== LOC100191614 – Pyruvate kinase in Zea mays ==

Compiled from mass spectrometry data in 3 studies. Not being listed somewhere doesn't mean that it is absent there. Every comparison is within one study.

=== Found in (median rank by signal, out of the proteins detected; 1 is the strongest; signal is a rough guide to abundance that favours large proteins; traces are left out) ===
- root [no. 110 of 1000 (3 studies, 100 to 110)]
- leaf [no. 390 of 1400 (2 studies, 370 to 410)]

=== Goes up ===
- leaves of popcorn inbred line L80 (low nitrogen use efficiency) at V6 stage; low nitrogen (10% N) vs high nitrogen (100% N): 1.6× (n=3)